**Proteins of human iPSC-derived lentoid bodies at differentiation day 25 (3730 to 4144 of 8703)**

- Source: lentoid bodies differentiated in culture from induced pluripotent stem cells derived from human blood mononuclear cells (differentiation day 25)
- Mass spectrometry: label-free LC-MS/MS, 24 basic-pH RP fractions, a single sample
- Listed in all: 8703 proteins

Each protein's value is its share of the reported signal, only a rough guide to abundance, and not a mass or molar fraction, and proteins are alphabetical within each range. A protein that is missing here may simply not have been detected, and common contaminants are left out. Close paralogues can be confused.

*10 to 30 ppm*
- ABHD12
- ABRAXAS2
- ACYP1
- ADAMTS15
- ADARB1
- ADO
- AFG2B
- AGO1
- AIDA
- AKAP17A
- ALDH4A1
- ALG11
- ALG5
- ALKBH5
- ALPK3
- ANAPC5
- ANKRD13A
- ANKRD50
- APLP2
- ARAF
- ARFRP1
- ARL15
- ARMC1
- ARMCX2
- ARPIN
- ASF1A
- ATAD2
- ATG5
- ATP11C
- ATP6V0A2
- ATXN2
- ATXN3
- B3GALT6
- B3GAT3
- BAIAP2L1
- BAMBI
- BCL2L13
- BMP2K
- BNIP1
- BORCS7
- BPHL
- BRAT1
- BST1
- C1orf50
- CA13
- CACTIN
- CARS2
- CASKIN2
- CASP2
- CCN1
- CCNT1
- CDC42EP4
- CDH5
- CDK12
- CDK9
- CDKN1C
- CDR2
- CGN
- CHID1
- CHMP7
- CHUK
- CLCN3
- CLPTM1L
- CNOT2
- COA4
- COG8
- CORO1A
- COX7A2L
- CPNE2
- CPSF4
- CRACD
- CREB1
- CRIP1
- CRLF3
- CRTC1
- CSNK1D
- CST1
- CTDSPL2
- CWC22
- DDX49
- DDX56
- DENND10/DENND10P1
- DHRS1
- DHRS4
- DLG3
- DNAJC1
- DNAJC17
- DOCK9
- DPCD
- DYRK1A
- EARS2
- EEF2K
- EFS
- EMC2
- EMG1
- EPB41L5
- EPCAM
- EPHB4
- ERBB2
- ERF
- ETFDH
- EXOSC1
- EXOSC8
- FABP3
- FADD
- FAM171A2
- FANCI
- FBLN5
- FER
- FIS1
- FKBP14
- FLI1
- FN3KRP
- FNBP1
- FOXRED2
- FRYL
- FUT8
- GALK2
- GAS7
- GBP2
- GCA
- GCDH
- GEMIN4
- GGA3
- GGPS1
- GGT5
- GLRX5
- GLT8D1
- GOLGA1
- GOLGA7
- GPR89A/GPR89B
- GRK2
- GRSF1
- GSTA2/GSTA1/GSTA5/…
- GSTZ1
- GTF2E2
- HAAO
- HARS2
- HCCS
- HDAC1
- HECTD4
- HERC1
- HERC2
- HGH1
- HIRA
- HLA-C
- HMGCS2
- HMGN1
- HPCAL1
- HSF1
- HSPA12B
- ICAM1
- IFT172
- INTS2
- ISY1
- ITGA4
- ITPRIP
- JAK3
- KDSR
- KIAA1143
- KIF15
- KIF21A
- KIF4A
- KIFAP3
- KMT2A
- KNTC1
- LACTB2
- LARP4
- LCMT1
- LDAH
- LEFTY2/LEFTY1
- LGALS8
- LHPP
- LRATD2
- LRRC1
- LRRFIP2
- LRWD1
- LSM14A
- MAK16
- MALT1
- MAOA
- MAP3K20
- MBD2
- MCCC1
- MED1
- MED24
- MED9
- METTL13
- METTL26
- MGST1
- MICAL3
- MICALL1
- MORF4L1
- MOXD1
- MRPL1
- MRPL11
- MRPL13
- MRPL3
- MRPL45
- MRPL46
- MRPL9
- MRPS17
- MRPS26
- MRPS35
- MRPS9
- MSI1
- MT-ATP8
- MTMR1
- MTMR9
- MYL4
- N4BP1
- N4BP2
- NAA16
- NBN
- NCALD
- NCAPH
- NDUFA11
- NDUFB1
- NDUFB8
- NDUFS6
- NDUFS8
- NEU1
- NFS1
- NGLY1
- NIBAN1
- NLGN4Y
- NOTCH2
- NSA2
- NVL
- ODR4
- OGFOD1
- OSBPL10
- OSBPL11
- OSBPL1A
- OXCT1
- OXR1
- P2RX4
- PAMR1
- PARN
- PARVB
- PAXBP1
- PDE4D
- PDZD11
- PELO
- PEX19
- PGAP6
- PGGHG
- PHACTR4
- PHAF1
- PHKA1
- PIGU
- PIH1D1
- PIP4K2C
- PIP5K1A
- PIP5K1C
- PIR
- PLAT
- PLBD1
- PLGRKT
- PLSCR3
- PLTP
- PNPLA6
- POLE3
- POLR2D
- POLR2E
- POM121C
- POP7
- PPAN
- PPIG
- PPIH
- PREX1
- PRSS23
- PSME3IP1
- PTEN
- PTGR3
- PTPRD
- PUS1
- QPCTL
- QTRT1
- RAB12
- RAB33B
- RAMAC
- RAP1A
- RBBP6
- RBCK1
- RBM5
- RBPMS2
- RCL1
- RELL1
- REPS1
- RETSAT
- RFX1
- RHBDF2
- RIOX1
- RMC1
- RMDN1
- RNASEH2A
- RNASET2
- RNF126
- RNF181
- RNF25
- RPP38
- RRP9
- RWDD1
- SAAL1
- SAP130
- SAP30BP
- SAR1B
- SBNO1
- SCAF1
- SCAF11
- SDHC
- SEC61G
- SELENOM
- SELENOO
- SENP7
- SEZ6L2
- SFSWAP
- SGTB
- SH3GLB2
- SIPA1L2
- SIRPA/SIRPB1
- SLC12A7
- SLC25A12
- SLC25A20
- SLC35E1
- SMARCA2
- SMC6
- SMG8
- SMG9
- SNAP29
- SNCG
- SNX8
- SORBS2
- SPC24
- SPECC1
- SPINT1
- SRA1
- SSC5D
- SSH3
- SSU72
- STAG1
- STBD1
- STK38L
- STX8
- STXBP5
- TAF6
- TATDN1
- TBC1D10A
- TBC1D8B
- TBRG4
- TENM4
- TERF2
- TGFB1
- THADA
- THTPA
- TIA1
- TIAM1
- TIMM23/TIMM23B
- TIMM8A
- TJAP1
- TMCC3
- TMCO1
- TMEM87B
- TMEM9
- TMLHE
- TNFAIP2
- TNS2
- TOMM34
- TOR1A
- TOR1B
- TP53I11
- TPD52
- TPST1
- TRADD
- TRAPPC12
- TRAPPC13
- TRIM26
- TRIM3
- TRIM65
- TRIR
- TRMT112
- TTC27
- TTC9C
- TUB/TULP1
- TYK2
- UAP1
- UBE2D1/UBE2D4
- UBE2E2
- UBP1
- UQCC2
- USP8
- UTP6
- VCPIP1
- VGLL4
- VPS41
- VSNL1
- WAC
- WASH3P/WASH2P/WASHC1
- WASHC3
- WDFY3
- WDR48
- WDR7
- WDR70
- WFS1
- XIAP
- XXYLT1
- YIF1A
- YME1L1
- YY1
- ZDHHC17
- ZDHHC5
- ZNF318
- ZNF593
- ZYG11B